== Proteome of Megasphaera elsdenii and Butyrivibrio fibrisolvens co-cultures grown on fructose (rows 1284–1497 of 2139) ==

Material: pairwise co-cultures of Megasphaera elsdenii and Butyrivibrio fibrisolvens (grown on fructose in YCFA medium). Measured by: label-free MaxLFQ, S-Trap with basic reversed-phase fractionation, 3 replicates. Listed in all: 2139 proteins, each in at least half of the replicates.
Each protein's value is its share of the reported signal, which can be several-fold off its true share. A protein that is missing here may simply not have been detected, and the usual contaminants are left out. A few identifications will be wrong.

1284. SHI93783.1 – multiple sugar transport system permease protein from Butyrivibrio fibrisolvens [68 ppm]
1285. SHH48013.1 – signal recognition particle subunit FFH/SRP54 (srp54) from Butyrivibrio fibrisolvens [68 ppm]
1286. AVO74578.1 – rRNA pseudouridine synthase from Megasphaera elsdenii [68 ppm]
1287. SHI15235.1 – septum site-determining protein MinC from Butyrivibrio fibrisolvens [67 ppm]
1288. AVO75108.1 – UTP--glucose-1-phosphate uridylyltransferase from Megasphaera elsdenii [67 ppm]
1289. AVO74666.1 – PDZ domain-containing protein from Megasphaera elsdenii [67 ppm]
1290. AVO73585.1 – ribonuclease R from Megasphaera elsdenii [67 ppm]
1291. AVO75177.1 – 30S ribosomal protein S21 from Megasphaera elsdenii [67 ppm]
1292. SHH70101.1 – ribosomal-protein-alanine N-acetyltransferase from Butyrivibrio fibrisolvens [67 ppm]
1293. AVO75180.1 – hypothetical protein C6362_09650 from Megasphaera elsdenii [67 ppm]
1294. AVO74550.1 – SpoIVB peptidase S55 from Megasphaera elsdenii [67 ppm]
1295. AVO73588.1 – 23S rRNA (guanosine(2251)-2'-O)-methyltransferase RlmB from Megasphaera elsdenii [67 ppm]
1296. SHI23145.1 – 16S rRNA (guanine966-N2)-methyltransferase from Butyrivibrio fibrisolvens [67 ppm]
1297. SHI59363.1 – peptide chain release factor 3 from Butyrivibrio fibrisolvens [67 ppm]
1298. SHI73007.1 – Nucleoside-diphosphate-sugar epimerase from Butyrivibrio fibrisolvens [67 ppm]
1299. SHH67973.1 – DNA-binding response regulator, OmpR family, contains REC and winged-helix (wHTH) domain from Butyrivibrio fibrisolvens [66 ppm]
1300. SHI23171.1 – 16S rRNA pseudouridine516 synthase from Butyrivibrio fibrisolvens [66 ppm]
1301. WP_014015032.1 – HAD family hydrolase from Megasphaera elsdenii [66 ppm]
1302. SHJ01198.1 – DNA-binding transcriptional regulator, LysR family from Butyrivibrio fibrisolvens [66 ppm]
1303. AVO74957.1 – thioether cross-link-forming SCIFF peptide maturase from Megasphaera elsdenii [66 ppm]
1304. SHI18262.1 – hypothetical protein SAMN02745229_01900 from Butyrivibrio fibrisolvens [66 ppm]
1305. SHJ11854.1 – methyl-accepting chemotaxis protein from Butyrivibrio fibrisolvens [66 ppm]
1306. AVO73671.1 – class I SAM-dependent methyltransferase from Megasphaera elsdenii [66 ppm]
1307. SHH52500.1 – ATP-binding cassette, subfamily B from Butyrivibrio fibrisolvens [66 ppm]
1308. SHI29681.1 – beta-glucosidase from Butyrivibrio fibrisolvens [66 ppm]
1309. SHI49544.1 – acetyl-CoA carboxylase carboxyl transferase subunit beta from Butyrivibrio fibrisolvens [66 ppm]
1310. SHH84405.1 – lactoylglutathione lyase from Butyrivibrio fibrisolvens [66 ppm]
1311. AVO75100.1 – PhzF family phenazine biosynthesis protein from Megasphaera elsdenii [65 ppm]
1312. AVO73803.1 – hypothetical protein C6362_01910 from Megasphaera elsdenii [65 ppm]
1313. SHH68108.1 – aminotransferase from Butyrivibrio fibrisolvens [65 ppm]
1314. SHH67655.1 – beta-glucosidase from Butyrivibrio fibrisolvens [65 ppm]
1315. AVO75241.1 – RNA polymerase sigma factor RpoD from Megasphaera elsdenii [65 ppm]
1316. SHI23129.1 – DNA gyrase subunit B from Butyrivibrio fibrisolvens [65 ppm]
1317. SHI13843.1 – hypothetical protein SAMN02745229_01651 from Butyrivibrio fibrisolvens [65 ppm]
1318. SHI84278.1 – shikimate kinase from Butyrivibrio fibrisolvens [65 ppm]
1319. SHI94887.1 – hypothetical protein SAMN02745229_03880 from Butyrivibrio fibrisolvens [65 ppm]
1320. AVO74900.1 – tRNA threonylcarbamoyladenosine dehydratase from Megasphaera elsdenii [65 ppm]
1321. SHI03499.1 – HAD-superfamily phosphatase, subfamily IIIC/FkbH-like domain-containing protein from Butyrivibrio fibrisolvens [64 ppm]
1322. SHJ00222.1 – hypothetical protein SAMN02745229_03957 from Butyrivibrio fibrisolvens [64 ppm, found in 2 of 3]
1323. SHI18502.1 – hypothetical protein SAMN02745229_01928 from Butyrivibrio fibrisolvens [64 ppm]
1324. AVO74998.1 – Nif3-like dinuclear metal center hexameric protein from Megasphaera elsdenii [64 ppm]
1325. SHI97964.1 – putative ATPase from Butyrivibrio fibrisolvens [64 ppm]
1326. AVO73925.1 – D-alanyl-D-alanine carboxypeptidase from Megasphaera elsdenii [64 ppm]
1327. SHI28598.1 – methyl-accepting chemotaxis protein from Butyrivibrio fibrisolvens [64 ppm, found in 2 of 3]
1328. SHI26288.1 – hypothetical protein SAMN02745229_02551 from Butyrivibrio fibrisolvens [64 ppm]
1329. AVO73912.1 – 1-(5-phosphoribosyl)-5-[(5-phosphoribosylamino)methylideneamino]imidazole-4-carboxamide isomerase from Megasphaera elsdenii [64 ppm]
1330. SHI72715.1 – hypothetical protein SAMN02745229_03529 from Butyrivibrio fibrisolvens [64 ppm]
1331. AVO73683.1 – CBS domain-containing protein from Megasphaera elsdenii [64 ppm]
1332. SHH85822.1 – Lysophospholipase L1 from Butyrivibrio fibrisolvens [64 ppm]
1333. SHI11772.1 from Butyrivibrio fibrisolvens [63 ppm]
1334. AVO75025.1 – glutamate 5-kinase from Megasphaera elsdenii [63 ppm]
1335. SHI80502.1 – RND family efflux transporter, MFP subunit from Butyrivibrio fibrisolvens [63 ppm, found in 2 of 3]
1336. SHJ01108.1 – hypothetical protein SAMN02745229_03969 from Butyrivibrio fibrisolvens [63 ppm]
1337. AVO74808.1 – endopeptidase La from Megasphaera elsdenii [63 ppm]
1338. SHH13385.1 – ADP-ribose pyrophosphatase from Butyrivibrio fibrisolvens [63 ppm]
1339. SHI20117.1 – putative hydrolase from Butyrivibrio fibrisolvens [63 ppm]
1340. SHH83816.1 – hypothetical protein SAMN02745229_00950 from Butyrivibrio fibrisolvens [63 ppm]
1341. SHH93109.1 – hypothetical protein SAMN02745229_01207 from Butyrivibrio fibrisolvens [63 ppm]
1342. AVO74963.1 – SUF system NifU family Fe-S cluster assembly protein from Megasphaera elsdenii [63 ppm, found in 2 of 3]
1343. SHI29888.1 – hypothetical protein SAMN02745229_02857 from Butyrivibrio fibrisolvens [62 ppm]
1344. SHJ04506.1 – hypothetical protein SAMN02745229_04019 from Butyrivibrio fibrisolvens [62 ppm, found in 2 of 3]
1345. SHI27727.1 – diguanylate cyclase (GGDEF) domain-containing protein from Butyrivibrio fibrisolvens [62 ppm]
1346. SHI90369.1 – serine/threonine protein kinase from Butyrivibrio fibrisolvens [62 ppm]
1347. SHI72038.1 – Cys-tRNA(Pro)/Cys-tRNA(Cys) deacylase from Butyrivibrio fibrisolvens [62 ppm]
1348. SHI73170.1 – CDP-glycerol glycerophosphotransferase from Butyrivibrio fibrisolvens [62 ppm]
1349. SHH68203.1 – Vancomycin resistance protein YoaR, contains peptidoglycan-binding and VanW domains from Butyrivibrio fibrisolvens [62 ppm]
1350. SHI52809.1 – ADP-ribose pyrophosphatase from Butyrivibrio fibrisolvens [62 ppm]
1351. WP_014016474.1 – methylenetetrahydrofolate--tRNA-(uracil(54)-C(5))-methyltransferase (FADH(2)-oxidizing) TrmFO from Megasphaera elsdenii [62 ppm]
1352. AVO75030.1 – ribosome silencing factor from Megasphaera elsdenii [62 ppm, found in 2 of 3]
1353. SHH69707.1 – protein of unknown function from Butyrivibrio fibrisolvens [62 ppm]
1354. SHI18212.1 – extracellular solute-binding protein, family 3 from Butyrivibrio fibrisolvens [62 ppm]
1355. CCC74195.1 – peptidase from Megasphaera elsdenii [62 ppm]
1356. SHH54329.1 – 16S rRNA (cytosine1402-N4)-methyltransferase from Butyrivibrio fibrisolvens [62 ppm]
1357. AVO75523.1 – rod shape-determining protein from Megasphaera elsdenii [62 ppm]
1358. AVO75223.1 – porphobilinogen synthase from Megasphaera elsdenii [61 ppm]
1359. SHI98221.1 – hypothetical protein SAMN02745229_03931 from Butyrivibrio fibrisolvens [61 ppm]
1360. SHI20460.1 – flagellar basal-body rod protein FlgG from Butyrivibrio fibrisolvens [61 ppm]
1361. SHI26057.1 – CubicO group peptidase, beta-lactamase class C family from Butyrivibrio fibrisolvens [61 ppm]
1362. AVO75266.1 – NADP-specific glutamate dehydrogenase from Megasphaera elsdenii [61 ppm]
1363. SHI23152.1 – Phosphopantetheine adenylyltransferase from Butyrivibrio fibrisolvens [61 ppm]
1364. WP_014015502.1 – NADH:flavin oxidoreductase from Megasphaera elsdenii [61 ppm]
1365. AVO73563.1 – 30S ribosome-binding factor RbfA from Megasphaera elsdenii [61 ppm]
1366. SHH48159.1 – 16S rRNA processing protein RimM from Butyrivibrio fibrisolvens [60 ppm]
1367. SHI24000.1 – DNA-binding response regulator, OmpR family, contains REC and winged-helix (wHTH) domain from Butyrivibrio fibrisolvens [60 ppm]
1368. SHI04368.1 – UDP-N-acetylmuramate--alanine ligase from Butyrivibrio fibrisolvens [60 ppm]
1369. AVO74160.1 – hypothetical protein C6362_03970 from Megasphaera elsdenii [60 ppm]
1370. SHI72552.1 – Cell wall-associated hydrolase, NlpC family from Butyrivibrio fibrisolvens [60 ppm]
1371. SHI25965.1 – hypothetical protein SAMN02745229_02497 from Butyrivibrio fibrisolvens [60 ppm]
1372. AVO74426.1 – 30S ribosomal protein S19 from Megasphaera elsdenii [60 ppm, found in 2 of 3]
1373. AVO74926.1 – NAD-dependent protein deacylase from Megasphaera elsdenii [60 ppm]
1374. SHH53662.1 – 3-dehydroquinate dehydratase from Butyrivibrio fibrisolvens [60 ppm]
1375. SHI77873.1 – F-type H+-transporting ATPase subunit epsilon from Butyrivibrio fibrisolvens [60 ppm]
1376. SHI11888.1 – dinuclear metal center protein, YbgI/SA1388 family from Butyrivibrio fibrisolvens [60 ppm]
1377. AVO75003.1 – bifunctional ADP-dependent NAD(P)H-hydrate dehydratase/NAD(P)H-hydrate epimerase from Megasphaera elsdenii [59 ppm]
1378. SHI33128.1 – Sugar phosphate isomerase/epimerase from Butyrivibrio fibrisolvens [59 ppm]
1379. AVO74250.1 – serine/threonine protein phosphatase from Megasphaera elsdenii [59 ppm]
1380. AVO73694.1 – tRNA (adenosine(37)-N6)-threonylcarbamoyltransferase complex dimerization subunit type 1 TsaB from Megasphaera elsdenii [59 ppm]
1381. SHH47725.1 – condensin subunit Smc from Butyrivibrio fibrisolvens [59 ppm]
1382. AVO75175.1 – elongation factor 4 from Megasphaera elsdenii [59 ppm]
1383. SHJ13847.1 – hypothetical protein SAMN02745229_04142, partial from Butyrivibrio fibrisolvens [58 ppm]
1384. SHH48978.1 – Tocopherol cyclase from Butyrivibrio fibrisolvens [58 ppm]
1385. AVO75047.1 – LysR family transcriptional regulator from Megasphaera elsdenii [58 ppm]
1386. SHI26166.1 – hypothetical protein SAMN02745229_02534 from Butyrivibrio fibrisolvens [58 ppm]
1387. SHI24066.1 – segregation and condensation protein B from Butyrivibrio fibrisolvens [58 ppm]
1388. SHH94493.1 – hypothetical protein SAMN02745229_01273 from Butyrivibrio fibrisolvens [58 ppm]
1389. SHH69940.1 – carboxynorspermidine decarboxylase from Butyrivibrio fibrisolvens [57 ppm]
1390. SHI18591.1 – beta-glucosidase from Butyrivibrio fibrisolvens [57 ppm]
1391. CCC72729.1 – putative OxaA-like protein from Megasphaera elsdenii [57 ppm]
1392. SHI90054.1 – UDP-N-acetylmuramoylalanyl-D-glutamate--2,6-diaminopimelate ligase from Butyrivibrio fibrisolvens [57 ppm]
1393. SHI46573.1 – phosphoribosylglycinamide formyltransferase-1 from Butyrivibrio fibrisolvens [57 ppm]
1394. SHI22466.1 – Arsenate reductase, glutaredoxin family from Butyrivibrio fibrisolvens [57 ppm, found in 2 of 3]
1395. AVO74161.1 – DNA topoisomerase (ATP-hydrolyzing) subunit B from Megasphaera elsdenii [56 ppm]
1396. SHH47680.1 – ribonuclease-3 from Butyrivibrio fibrisolvens [56 ppm]
1397. AVO73571.1 – dephospho-CoA kinase from Megasphaera elsdenii [56 ppm]
1398. SHI21856.1 – Acetyltransferase (GNAT) family protein from Butyrivibrio fibrisolvens [56 ppm]
1399. AVO75462.1 – amino acid permease from Megasphaera elsdenii [56 ppm]
1400. SHI20403.1 – YbbR domain-containing protein from Butyrivibrio fibrisolvens [56 ppm]
1401. SHH85849.1 – Endo-1,4-beta-xylanase, GH35 family from Butyrivibrio fibrisolvens [56 ppm]
1402. SHI15621.1 – type III secretion apparatus protein, HrpE/YscL family from Butyrivibrio fibrisolvens [56 ppm]
1403. SHH04490.1 – 2-phosphosulfolactate phosphatase from Butyrivibrio fibrisolvens [56 ppm]
1404. AVO74876.1 – transcription repressor NadR from Megasphaera elsdenii [56 ppm]
1405. SHI95853.1 – hypothetical protein SAMN02745229_03898 from Butyrivibrio fibrisolvens [56 ppm]
1406. AVO75313.1 – type I-F CRISPR-associated protein Csy3 from Megasphaera elsdenii [56 ppm]
1407. SHI13586.1 – DNA helicase-2 / ATP-dependent DNA helicase PcrA from Butyrivibrio fibrisolvens [55 ppm]
1408. SHH92879.1 – Methyltransferase domain-containing protein from Butyrivibrio fibrisolvens [55 ppm]
1409. SHH84669.1 – NAD(P)H-dependent flavin oxidoreductase YrpB, nitropropane dioxygenase family from Butyrivibrio fibrisolvens [55 ppm]
1410. SHI23314.1 – hypothetical protein SAMN02745229_02270 from Butyrivibrio fibrisolvens [55 ppm]
1411. SHH03514.1 – phosphate starvation-inducible protein PhoH from Butyrivibrio fibrisolvens [55 ppm]
1412. SHI28051.1 – peptide deformylase from Butyrivibrio fibrisolvens [55 ppm]
1413. SHH85093.1 – putative aldouronate transport system permease protein from Butyrivibrio fibrisolvens [55 ppm]
1414. SHH94060.1 – hypothetical protein SAMN02745229_01248 from Butyrivibrio fibrisolvens [55 ppm, found in 2 of 3]
1415. SHI11586.1 – transcriptional regulator, TetR family from Butyrivibrio fibrisolvens [55 ppm, found in 2 of 3]
1416. SHI31303.1 – 4Fe-4S single cluster domain-containing protein from Butyrivibrio fibrisolvens [55 ppm]
1417. AVO75342.1 – nucleotide sugar dehydrogenase from Megasphaera elsdenii [54 ppm]
1418. SHI56600.1 – 16S rRNA (guanine527-N7)-methyltransferase from Butyrivibrio fibrisolvens [54 ppm]
1419. SHI18556.1 – Beta-lactamase superfamily domain-containing protein from Butyrivibrio fibrisolvens [54 ppm]
1420. SHI24404.1 – prephenate dehydrogenase from Butyrivibrio fibrisolvens [54 ppm]
1421. SHI20554.1 – hypothetical protein SAMN02745229_02067 from Butyrivibrio fibrisolvens [54 ppm]
1422. SHH88436.1 – protein of unknown function from Butyrivibrio fibrisolvens [54 ppm, found in 2 of 3]
1423. SHI53760.1 – Lyzozyme M1 (1,4-beta-N-acetylmuramidase), GH25 family from Butyrivibrio fibrisolvens [54 ppm]
1424. AVO74437.1 – 50S ribosomal protein L6 from Megasphaera elsdenii [54 ppm, found in 2 of 3]
1425. AVO75268.1 – N-acetylmuramoyl-L-alanine amidase from Megasphaera elsdenii [54 ppm]
1426. SHI72168.1 – nicotinate-nucleotide pyrophosphorylase [carboxylating] from Butyrivibrio fibrisolvens [54 ppm]
1427. SHI93411.1 – Glycosyl hydrolase family 67 N-terminus from Butyrivibrio fibrisolvens [54 ppm]
1428. AVO73728.1 – CoA transferase subunit A from Megasphaera elsdenii [53 ppm]
1429. SHI13046.1 – Capsular polysaccharide biosynthesis protein from Butyrivibrio fibrisolvens [53 ppm, found in 2 of 3]
1430. SHI24366.1 – DNA-binding transcriptional regulator, GntR family from Butyrivibrio fibrisolvens [52 ppm]
1431. AVO75539.1 – 16S rRNA (adenine(1518)-N(6)/adenine(1519)-N(6))-dimethyltransferase RsmA from Megasphaera elsdenii [52 ppm]
1432. AVO74761.1 – hypothetical protein C6362_07375 from Megasphaera elsdenii [52 ppm]
1433. SHI13938.1 – Uncharacterized protein YxjI from Butyrivibrio fibrisolvens [52 ppm]
1434. AVO74634.1 – aminopeptidase P family protein from Megasphaera elsdenii [52 ppm]
1435. SHH13639.1 – Glycerol-3-phosphate responsive antiterminator (mRNA-binding) from Butyrivibrio fibrisolvens [52 ppm, found in 2 of 3]
1436. SHI24413.1 – 3-phosphoshikimate 1-carboxyvinyltransferase from Butyrivibrio fibrisolvens [52 ppm]
1437. AVO75318.1 – guanylate kinase from Megasphaera elsdenii [52 ppm]
1438. AVO74785.1 – UDP-N-acetylmuramoyl-tripeptide--D-alanyl-D-alanine ligase from Megasphaera elsdenii [52 ppm]
1439. SHH53409.1 – Protein of unknown function from Butyrivibrio fibrisolvens [52 ppm]
1440. SHH82358.1 – glutamine amidotransferase from Butyrivibrio fibrisolvens [52 ppm]
1441. SHI31614.1 – mannose-1-phosphate guanylyltransferase from Butyrivibrio fibrisolvens [52 ppm]
1442. SHI13875.1 – CTP synthase from Butyrivibrio fibrisolvens [51 ppm]
1443. SHI11636.1 – Negative regulator of genetic competence, sporulation and motility from Butyrivibrio fibrisolvens [51 ppm]
1444. AVO74278.1 – molybdenum cofactor biosynthesis protein from Megasphaera elsdenii [51 ppm]
1445. AVO74275.1 – molybdopterin-binding protein from Megasphaera elsdenii [51 ppm]
1446. SHI25552.1 – hypothetical protein SAMN02745229_02464 from Butyrivibrio fibrisolvens [51 ppm, found in 2 of 3]
1447. SHI22963.1 – Holliday junction DNA helicase subunit RuvA from Butyrivibrio fibrisolvens [51 ppm]
1448. SHI83075.1 – hypothetical protein SAMN02745229_03708 from Butyrivibrio fibrisolvens [51 ppm]
1449. SHI94539.1 – amino acid adenylation domain-containing protein from Butyrivibrio fibrisolvens [51 ppm]
1450. SHH89872.1 – Aryl-phospho-beta-D-glucosidase BglC, GH1 family from Butyrivibrio fibrisolvens [51 ppm]
1451. SHI59675.1 – geranylgeranyl diphosphate synthase, type II from Butyrivibrio fibrisolvens [50 ppm]
1452. SHI76335.1 – Cytidylate kinase from Butyrivibrio fibrisolvens [50 ppm]
1453. AVO74368.1 – hypothetical protein C6362_05135 from Megasphaera elsdenii [50 ppm, found in 2 of 3]
1454. SHH66874.1 – Arginine/lysine/ornithine decarboxylase from Butyrivibrio fibrisolvens [50 ppm]
1455. AVO73952.1 – amidohydrolase from Megasphaera elsdenii [50 ppm]
1456. AVO75117.1 – glycogen/starch/alpha-glucan phosphorylase from Megasphaera elsdenii [50 ppm]
1457. SHH58004.1 – L-serine dehydratase from Butyrivibrio fibrisolvens [50 ppm]
1458. AVO73692.1 – tRNA (adenosine(37)-N6)-threonylcarbamoyltransferase complex transferase subunit TsaD from Megasphaera elsdenii [50 ppm]
1459. SHH02998.1 – 3-isopropylmalate dehydrogenase from Butyrivibrio fibrisolvens [50 ppm]
1460. SHI22971.1 – Holliday junction DNA helicase subunit RuvB from Butyrivibrio fibrisolvens [50 ppm]
1461. AVO74321.1 – LarC family nickel insertion protein from Megasphaera elsdenii [50 ppm]
1462. AVO74542.1 – 3-phosphoserine/phosphohydroxythreonine transaminase from Megasphaera elsdenii [49 ppm]
1463. AVO73766.1 – ketoacyl-ACP synthase III from Megasphaera elsdenii [49 ppm]
1464. SHH66607.1 – Sugar phosphate isomerase/epimerase from Butyrivibrio fibrisolvens [49 ppm]
1465. AVO74840.1 – UTP--glucose-1-phosphate uridylyltransferase from Megasphaera elsdenii [49 ppm]
1466. SHI25025.1 – Transcriptional regulator, contains XRE-family HTH domain from Butyrivibrio fibrisolvens [49 ppm, found in 2 of 3]
1467. AVO75319.1 – DNA-directed RNA polymerase subunit omega from Megasphaera elsdenii [49 ppm, found in 2 of 3]
1468. SHI85472.1 – hypothetical protein SAMN02745229_03740 from Butyrivibrio fibrisolvens [49 ppm]
1469. SHI61799.1 – glutamate-1-semialdehyde 2,1-aminomutase from Butyrivibrio fibrisolvens [49 ppm]
1470. SHH06861.1 – multiple sugar transport system substrate-binding protein from Butyrivibrio fibrisolvens [49 ppm]
1471. SHI25858.1 – fumarate hydratase subunit alpha from Butyrivibrio fibrisolvens [49 ppm]
1472. SHH46465.1 – L-rhamnose isomerase from Butyrivibrio fibrisolvens [49 ppm]
1473. SHI17699.1 – LacI family transcriptional regulator from Butyrivibrio fibrisolvens [49 ppm, found in 2 of 3]
1474. SHI29443.1 – cell division protease FtsH from Butyrivibrio fibrisolvens [49 ppm, found in 2 of 3]
1475. SHH13842.1 – cystathione beta-lyase from Butyrivibrio fibrisolvens [49 ppm]
1476. SHI16806.1 – beta-N-acetylhexosaminidase from Butyrivibrio fibrisolvens [48 ppm]
1477. AVO75010.1 – protein tyrosine phosphatase from Megasphaera elsdenii [48 ppm]
1478. AVO74855.1 – flavodoxin from Megasphaera elsdenii [48 ppm]
1479. SHI94580.1 – diaminopimelate decarboxylase from Butyrivibrio fibrisolvens [48 ppm]
1480. AVO74129.1 – 3-oxoacid CoA-transferase from Megasphaera elsdenii [48 ppm]
1481. SHI21747.1 – 2-enoate reductase from Butyrivibrio fibrisolvens [48 ppm, found in 2 of 3]
1482. SHI98432.1 – CYTH domain-containing protein from Butyrivibrio fibrisolvens [48 ppm]
1483. SHI13960.1 – Protein of unknown function from Butyrivibrio fibrisolvens [48 ppm]
1484. SHI32701.1 – radical SAM additional 4Fe4S-binding SPASM domain-containing protein from Butyrivibrio fibrisolvens [48 ppm]
1485. SHI91550.1 – ABC-2 type transport system ATP-binding protein from Butyrivibrio fibrisolvens [47 ppm]
1486. AVO74599.1 – redox-sensing transcriptional repressor Rex from Megasphaera elsdenii [47 ppm]
1487. SHI29316.1 – PEGA domain-containing protein from Butyrivibrio fibrisolvens [47 ppm, found in 2 of 3]
1488. SHI27178.1 – energy-coupling factor transport system ATP-binding protein from Butyrivibrio fibrisolvens [47 ppm]
1489. AVO74597.1 – valine--tRNA ligase from Megasphaera elsdenii [47 ppm]
1490. AVO74839.1 – hypothetical protein C6362_07780 from Megasphaera elsdenii [47 ppm]
1491. SHH84527.1 – Multidrug resistance efflux pump from Butyrivibrio fibrisolvens [47 ppm]
1492. SHI77737.1 – acetolactate synthase, small subunit from Butyrivibrio fibrisolvens [47 ppm]
1493. SHH03867.1 – glutamate 5-kinase from Butyrivibrio fibrisolvens [47 ppm]
1494. AVO73660.1 – 4Fe-4S dicluster domain-containing protein from Megasphaera elsdenii [47 ppm]
1495. AVO73776.1 – lipid A biosynthesis acyltransferase from Megasphaera elsdenii [47 ppm, found in 2 of 3]
1496. WP_014017050.1 – multidrug efflux RND transporter permease subunit from Megasphaera elsdenii [46 ppm]
1497. SHI20620.1 – ribonuclease J from Butyrivibrio fibrisolvens [46 ppm]